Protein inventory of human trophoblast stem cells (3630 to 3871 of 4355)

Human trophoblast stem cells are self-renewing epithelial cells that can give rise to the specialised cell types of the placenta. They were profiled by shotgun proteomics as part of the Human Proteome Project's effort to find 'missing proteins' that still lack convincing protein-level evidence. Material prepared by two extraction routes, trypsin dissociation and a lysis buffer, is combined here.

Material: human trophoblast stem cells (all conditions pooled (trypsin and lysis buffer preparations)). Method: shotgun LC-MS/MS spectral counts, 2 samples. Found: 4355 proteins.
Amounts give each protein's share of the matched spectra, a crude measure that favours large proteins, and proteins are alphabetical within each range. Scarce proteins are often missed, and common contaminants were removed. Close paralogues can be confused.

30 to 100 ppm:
- Medium-chain specific acyl-CoA dehydrogenase, mitochondrial (ACADM) [P11310]
- Lysosomal acid phosphatase (ACP2) [P11117]
- Tartrate-resistant acid phosphatase type 5 (ACP5) [P13686]
- AKT-interacting protein (AKTIP) [Q9H8T0]
- Methylmalonate-semialdehyde/malonate-semialdehyde dehydrogenase [acylating], mitochondrial (ALDH6A1) [Q02252]
- Angiomotin-like protein 2 (AMOTL2) [Q9Y2J4]
- Apolipoprotein B receptor (APOBR) [Q0VD83]
- ADP-ribosylation factor-like protein 2 (ARL2) [P36404]
- Arf-GAP with SH3 domain, ANK repeat and PH domain-containing protein 3 (ASAP3) [Q8TDY4]
- ATP synthase mitochondrial F1 complex assembly factor 2 (ATPAF2) [Q8N5M1]
- B-cell CLL/lymphoma 9-like protein (BCL9L) [Q86UU0]
- Bromodomain-containing protein 3 (BRD3) [Q15059]
- UPF0489 protein C5orf22 (C5orf22) [Q49AR2]
- Splicing factor Cactin (CACTIN) [Q8WUQ7]
- CDK2-associated and cullin domain-containing protein 1 (CACUL1) [Q86Y37]
- Caspase-7 (CASP7) [P55210]
- Coiled-coil domain-containing protein 186 (CCDC186) [Q7Z3E2]
- Cell division cycle protein 27 homolog (CDC27) [P30260]
- CDP-diacylglycerol--inositol 3-phosphatidyltransferase (CDIPT) [O14735]
- Cyclin-dependent kinase 6 (CDK6) [Q00534]
- CDKN2AIP N-terminal-like protein (CDKN2AIPNL) [Q96HQ2]
- Major centromere autoantigen B (CENPB) [P07199]
- Centrosomal protein of 131 kDa (CEP131) [Q9UPN4]
- Chromodomain-helicase-DNA-binding protein 8 (CHD8) [Q9HCK8]
- Charged multivesicular body protein 2a (CHMP2A) [O43633]
- Charged multivesicular body protein 4c (CHMP4C) [Q96CF2]
- Cyclin-dependent kinases regulatory subunit 1 (CKS1B) [P61024]
- C-type lectin domain family 11 member A (CLEC11A) [Q9Y240]
- Cap-specific mRNA (nucleoside-2'-O-)-methyltransferase 1 (CMTR1) [Q8N1G2]
- Metal transporter CNNM4 (CNNM4) [Q6P4Q7]
- Cytochrome c oxidase assembly factor 3 homolog, mitochondrial (COA3) [Q9Y2R0]
- Cytochrome c oxidase assembly factor 7 (COA7) [Q96BR5]
- COMM domain-containing protein 1 (COMMD1) [Q8N668]
- Ubiquinone biosynthesis protein COQ9, mitochondrial (COQ9) [O75208]
- Coronin-2A (CORO2A) [Q92828]
- Heme A synthase COX15 (COX15) [Q7KZN9]
- Cytochrome c oxidase subunit 6B1 (COX6B1) [P14854]
- Cytochrome c oxidase subunit 7A2-like, mitochondrial (COX7A2L) [O14548]
- Cleavage and polyadenylation specificity factor subunit 4 (CPSF4) [O95639]
- Alpha-crystallin B chain (CRYAB) [P02511]
- Quinone oxidoreductase-like protein 1 (CRYZL1) [O95825]
- RNA polymerase II subunit A C-terminal domain phosphatase (CTDP1) [Q9Y5B0]
- Beta-catenin-interacting protein 1 (CTNNBIP1) [Q9NSA3]
- Death-associated protein kinase 3 (DAPK3) [O43293]
- DDB1- and CUL4-associated factor 7 (DCAF7) [P61962]
- DCN1-like protein 3 (DCUN1D3) [Q8IWE4]
- Probable ATP-dependent RNA helicase DDX43 (DDX43) [Q9NXZ2]
- Disks large homolog 3 (DLG3) [Q92796]
- Deoxyribonuclease-2-alpha (DNASE2) [O00115]
- 3-beta-hydroxysteroid-Delta(8),Delta(7)-isomerase (EBP) [Q15125]
- Elongin-A (ELOA) [Q14241]
- Elongator complex protein 3 (ELP3) [Q9H9T3]
- Ephrin type-B receptor 3 (EPHB3) [P54753]
- Ephrin type-B receptor 4 (EPHB4) [P54760]
- Constitutive coactivator of peroxisome proliferator-activated receptor gamma (FAM120B) [Q96EK7]
- Protein FAM83B (FAM83B) [Q5T0W9]
- Fos-related antigen 2 (FOSL2) [P15408]
- FRAS1-related extracellular matrix protein 2 (FREM2) [Q5SZK8]
- Frataxin, mitochondrial (FXN) [Q16595]
- N-acetylgalactosamine kinase (GALK2) [Q01415]
- Trans-acting T-cell-specific transcription factor GATA-3 (GATA3) [P23771]
- GRIP and coiled-coil domain-containing protein 1 (GCC1) [Q96CN9]
- Glycerophosphodiester phosphodiesterase 1 (GDE1) [Q9NZC3]
- Gap junction alpha-1 protein (GJA1) [P17302]
- Gap junction alpha-5 protein (GJA5) [P36382]
- Glutaredoxin-1 (GLRX) [P35754]
- Guanine nucleotide-binding protein subunit beta-like protein 1 (GNB1L) [Q9BYB4]
- Golgin subfamily A member 7 (GOLGA7) [Q7Z5G4]
- Golgi SNAP receptor complex member 1 (GOSR1) [O95249]
- Grainyhead-like protein 2 homolog (GRHL2) [Q6ISB3]
- GTP-binding protein 10 (GTPBP10) [A4D1E9]
- HAUS augmin-like complex subunit 6 (HAUS6) [Q7Z4H7]
- HEAT repeat-containing protein 5A (HEATR5A) [Q86XA9]
- Protein HGH1 homolog (HGH1) [Q9BTY7]
- HLA class I histocompatibility antigen, B alpha chain (HLA-B) [P01889]
- Non-histone chromosomal protein HMG-14 (HMGN1) [P05114]
- High mobility group nucleosome-binding domain-containing protein 5 (HMGN5) [P82970]
- Homer protein homolog 1 (HOMER1) [Q86YM7]
- Serine protease HTRA2, mitochondrial (HTRA2) [O43464]
- Iron-sulfur cluster assembly factor IBA57, mitochondrial (IBA57) [Q5T440]
- Interleukin-17 receptor A (IL17RA) [Q96F46]
- Inositol monophosphatase 2 (IMPA2) [O14732]
- Inositol-tetrakisphosphate 1-kinase (ITPK1) [Q13572]
- Inositol-trisphosphate 3-kinase C (ITPKC) [Q96DU7]
- Influenza virus NS1A-binding protein (IVNS1ABP) [Q9Y6Y0]
- Protein IWS1 homolog (IWS1) [Q96ST2]
- Protein jagunal homolog 1 (JAGN1) [Q8N5M9]
- Uncharacterized protein KIAA2013 (KIAA2013) [Q8IYS2]
- Importin subunit alpha-5 (KPNA1) [P52294]
- LIM domain-containing protein 1 (LIMD1) [Q9UGP4]
- Lipase maturation factor 2 (LMF2) [Q9BU23]
- Leucyl-cystinyl aminopeptidase (LNPEP) [Q9UIQ6]
- Lysyl oxidase homolog 2 (LOXL2) [Q9Y4K0]
- U6 snRNA-associated Sm-like protein LSm6 (LSM6) [P62312]
- Protein LTV1 homolog (LTV1) [Q96GA3]
- Lysophospholipase-like protein 1 (LYPLAL1) [Q5VWZ2]
- Macoilin (MACO1) [Q8N5G2]
- ADP-ribose glycohydrolase MACROD1 (MACROD1) [Q9BQ69]
- Dual specificity mitogen-activated protein kinase kinase 3 (MAP2K3) [P46734]
- MAP kinase-activated protein kinase 2 (MAPKAPK2/MAPKAPK3) [P49137]
- MAP/microtubule affinity-regulating kinase 3 (MARK3) [P27448]
- Muscleblind-like protein 2 (MBNL2) [Q5VZF2]
- N(6)-adenosine-methyltransferase non-catalytic subunit METTL14 (METTL14) [Q9HCE5]
- Sodium-dependent glucose transporter 1 (MFSD4B) [Q5TF39]
- Mesoderm induction early response protein 1 (MIER1) [Q8N108]
- Corrinoid adenosyltransferase MMAB (MMAB) [Q96EY8]
- Mortality factor 4-like protein 2 (MORF4L2) [Q15014]
- rRNA methyltransferase 2, mitochondrial (MRM2) [Q9UI43]
- Large ribosomal subunit protein bL17m (MRPL17) [Q9NRX2]
- Large ribosomal subunit protein bL19m (MRPL19) [P49406]
- Large ribosomal subunit protein bL32m (MRPL32) [Q9BYC8]
- Large ribosomal subunit protein mL63 (MRPL57) [Q9BQC6]
- Small ribosomal subunit protein uS17m (MRPS17) [Q9Y2R5]
- Small ribosomal subunit protein bS6m (MRPS6) [P82932]
- Methylsterol monooxygenase 1 (MSMO1) [Q15800]
- Mitochondrial amidoxime-reducing component 1 (MTARC1) [Q5VT66]
- 5-formyltetrahydrofolate cyclo-ligase (MTHFS) [P49914]
- Unconventional myosin-VIIa (MYO7A) [Q13402]
- NEDD4-binding protein 1 (N4BP1) [O75113]
- N-alpha-acetyltransferase 11 (NAA11) [Q9BSU3]
- Asparaginyl-tRNA synthetase (NARS2) [Q96I59]
- NCK-interacting protein with SH3 domain (NCKIPSD) [Q9NZQ3]
- Nuclear receptor corepressor 2 (NCOR2) [Q9Y618]
- NADH dehydrogenase [ubiquinone] 1 beta subcomplex subunit 5, mitochondrial (NDUFB5) [O43674]
- Protein NEDD1 (NEDD1) [Q8NHV4]
- Serine/threonine-protein kinase Nek6 (NEK6) [Q9HC98]
- Nischarin (NISCH) [Q9Y2I1]
- Cancer-related nucleoside-triphosphatase (NTPCR) [Q9BSD7]
- Bis(5'-nucleosyl)-tetraphosphatase [asymmetrical] (NUDT2) [P50583]
- Diphosphoinositol polyphosphate phosphohydrolase 2 (NUDT4) [Q9NZJ9]
- Oxidized low-density lipoprotein receptor 1 (OLR1) [P78380]
- ORM1-like protein 1 (ORMDL1) [Q9P0S3]
- Oxysterol-binding protein-related protein 10 (OSBPL10) [Q9BXB5]
- Deubiquitinase OTUD6B (OTUD6B) [Q8N6M0]
- Oxidation resistance protein 1 (OXR1) [Q8N573]
- Partitioning defective 3 homolog (PARD3) [Q8TEW0]
- Protein PAT1 homolog 1 (PATL1) [Q86TB9]
- Programmed cell death protein 4 (PDCD4) [Q53EL6]
- 3-phosphoinositide-dependent protein kinase 1 (PDPK1) [O15530]
- PH-interacting protein (PHIP) [Q8WWQ0]
- Pleckstrin homology-like domain family A member 2 (PHLDA2) [Q53GA4]
- Phosphatidylinositol 4-kinase beta (PI4KB) [Q9UBF8]
- Paraneoplastic antigen Ma2 (PNMA2) [Q9UL42]
- Protein O-glucosyltransferase 2 (POGLUT2) [Q6UW63]
- DNA-directed RNA polymerase II subunit RPB9 (POLR2I) [P36954]
- Peptidyl-prolyl cis-trans isomerase E (PPIE) [Q9UNP9]
- Serine/threonine-protein phosphatase 1 regulatory subunit 10 (PPP1R10) [Q96QC0]
- Serine/threonine-protein phosphatase 2A catalytic subunit beta isoform (PPP2CB) [P62714]
- Polyglutamine-binding protein 1 (PQBP1) [O60828]
- Proline and serine-rich protein 2 (PROSER2) [Q86WR7]
- Pre-mRNA-splicing factor 18 (PRPF18) [Q99633]
- Phosphoribosyl pyrophosphate synthase-associated protein 2 (PRPSAP2) [O60256]
- Protein PRRC1 (PRRC1) [Q96M27]
- Putative peptidyl-tRNA hydrolase PTRHD1 (PTRHD1) [Q6GMV3]
- Pumilio homolog 2 (PUM2) [Q8TB72]
- Rab11 family-interacting protein 5 (RAB11FIP5) [Q9BXF6]
- Ras-related protein Rab-12 (RAB12) [Q6IQ22]
- Ras-related protein Rab-13 (RAB13) [P51153]
- Ras-related protein Rab-24 (RAB24) [Q969Q5]
- Ras-related protein Rab-3D (RAB3D) [O95716]
- Ran-binding protein 6 (RANBP6) [O60518]
- Ras association domain-containing protein 2 (RASSF2) [P50749]
- Ribonucleoprotein PTB-binding 1 (RAVER1) [Q8IY67]
- RNA-binding protein 12B (RBM12B) [Q8IXT5]
- Pre-mRNA-splicing factor RBM22 (RBM22) [Q9NW64]
- RNA-binding protein 5 (RBM5) [P52756]
- Receptor expression-enhancing protein 3 (REEP3) [Q6NUK4]
- 2-iminobutanoate/2-iminopropanoate deaminase (RIDA) [P52758]
- Serine/threonine-protein kinase RIO2 (RIOK2) [Q9BVS4]
- Ribosomal oxygenase 2 (RIOX2) [Q8IUF8]
- Ribonuclease T2 (RNASET2) [O00584]
- Ribosome production factor 2 homolog (RPF2) [Q9H7B2]
- Large ribosomal subunit protein eL38 (RPL38) [P63173]
- Ribonuclease P protein subunit p40 (RPP40) [O75818]
- Regulation of nuclear pre-mRNA domain-containing protein 1A (RPRD1A) [Q96P16]
- Ribosomal protein S6 kinase beta-1 (RPS6KB1) [P23443]
- Ribosomal RNA processing protein 1 homolog A (RRP1) [P56182]
- Ras suppressor protein 1 (RSU1) [Q15404]
- Store-operated calcium entry-associated regulatory factor (SARAF) [Q96BY9]
- SR-related and CTD-associated factor 4 (SCAF4) [O95104]
- Scavenger receptor class B member 1 (SCARB1) [Q8WTV0]
- Protein SCO2 homolog, mitochondrial (SCO2) [O43819]
- Thioredoxin reductase-like selenoprotein T (SELENOT) [P62341]
- SHC SH2 domain-binding protein 1 (SHCBP1) [Q8NEM2]
- SKA complex subunit 1 (SKA1) [Q96BD8]
- Mitochondrial 2-oxoglutarate/malate carrier protein (SLC25A11) [Q02978]
- Mitochondrial glutamate carrier 1 (SLC25A22) [Q9H936]
- Solute carrier family 35 member E1 (SLC35E1) [Q96K37]
- Sodium bicarbonate cotransporter 3 (SLC4A7) [Q9Y6M7]
- Structural maintenance of chromosomes protein 5 (SMC5) [Q8IY18]
- Small integral membrane protein 12 (SMIM12) [Q96EX1]
- Vinexin (SORBS3) [O60504]
- Sorbitol dehydrogenase (SORD) [Q00796]
- Kinetochore protein Spc24 (SPC24) [Q8NBT2]
- Cytospin-B (SPECC1) [Q5M775]
- Splicing regulatory glutamine/lysine-rich protein 1 (SREK1) [Q8WXA9]
- Striatin-interacting protein 1 (STRIP1) [Q5VSL9]
- Small ubiquitin-related modifier 5 (SUMO1P1) [G2XKQ0]
- Synaptojanin-1 (SYNJ1) [O43426]
- Protein TANC2 (TANC2) [Q9HCD6]
- Protein TASOR (TASOR) [Q9UK61]
- Tax1-binding protein 3 (TAX1BP3) [O14907]
- TBC1 domain family member 13 (TBC1D13) [Q9NVG8]
- F-box-like/WD repeat-containing protein TBL1XR1 (TBL1XR1) [Q9BZK7]
- Tudor and KH domain-containing protein (TDRKH) [Q9Y2W6]
- Transcription factor AP-2 gamma (TFAP2C) [Q92754]
- Thrombospondin-1 (THBS1) [P07996]
- Cytotoxic granule associated RNA binding protein TIA1 (TIA1) [P31483]
- Mitochondrial import inner membrane translocase subunit Tim8 A (TIMM8A) [O60220]
- Tight junction-associated protein 1 (TJAP1) [Q5JTD0]
- Protein TMED8 (TMED8) [Q6PL24]
- Transmembrane protein 102 (TMEM102) [Q8N9M5]
- Tumor necrosis factor alpha-induced protein 3 (TNFAIP3) [P21580]
- Mitochondrial import receptor subunit TOM20 homolog (TOMM20) [Q15388]
- Tropomyosin beta chain (TPM2) [P07951]
- EKC/KEOPS complex subunit TPRKB (TPRKB) [Q9Y3C4]
- TNF receptor-associated factor 2 (TRAF2) [Q12933]
- Translocating chain-associated membrane protein 2 (TRAM2) [Q15035]
- Trafficking protein particle complex subunit 5 (TRAPPC5) [Q8IUR0]
- tRNA (guanine(26)-N(2))-dimethyltransferase (TRMT1) [Q9NXH9]
- Tetraspanin-15 (TSPAN15) [O95858]
- Dual specificity protein kinase TTK (TTK) [P33981]
- Gamma-tubulin complex component 4 (TUBGCP4) [Q9UGJ1]
- Thioredoxin, mitochondrial (TXN2) [Q99757]
- UDP-N-acetylhexosamine pyrophosphorylase-like protein 1 (UAP1L1) [Q3KQV9]
- Ubiquitin-conjugating enzyme E2 D4 (UBE2D4) [Q9Y2X8]
- Ubiquitin-related modifier 1 (URM1) [Q9BTM9]
- Ubiquitin carboxyl-terminal hydrolase 32 (USP32) [Q8NFA0]
- Vacuolar protein sorting-associated protein 51 homolog (VPS51) [Q9UID3]
- Vacuolar protein sorting-associated protein 53 homolog (VPS53) [Q5VIR6]
- Actin nucleation-promoting factor WASL (WASL) [O00401]
- WD repeat-containing protein 48 (WDR48) [Q8TAF3]
- Protein wntless homolog (WLS) [Q5T9L3]
- DNA repair protein XRCC4 (XRCC4) [Q13426]
- 5'-3' exoribonuclease 1 (XRN1) [Q8IZH2]
- Tyrosine-protein kinase Yes (YES1) [P07947]
- Protein archease (ZBTB8OS) [Q8IWT0]
- Zinc finger C3HC-type protein 1 (ZC3HC1) [Q86WB0]
- mRNA decay activator protein ZFP36L1 (ZFP36L1) [Q07352]
- MYND-type zinc finger-containing chromatin reader ZMYND8 (ZMYND8) [Q9ULU4]
- Zinc finger protein 385A (ZNF385A) [Q96PM9]
- Box C/D snoRNA protein 1 (ZNHIT6) [Q9NWK9]